# Nuclear VCP like (NVL), Chlorocebus sabaeus

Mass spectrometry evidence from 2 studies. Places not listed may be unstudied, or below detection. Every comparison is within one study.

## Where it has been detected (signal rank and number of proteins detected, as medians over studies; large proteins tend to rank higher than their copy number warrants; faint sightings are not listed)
COS-7 cells: no. 2600 of 7900 (1 study)
Vero E6 cells: no. 2300 of 4000 (1 study)
Vero E6 cells (Chlorocebus sabaeus with Severe acute respiratory syndrome coronavirus 2): no. 2500 of 4300 (1 study)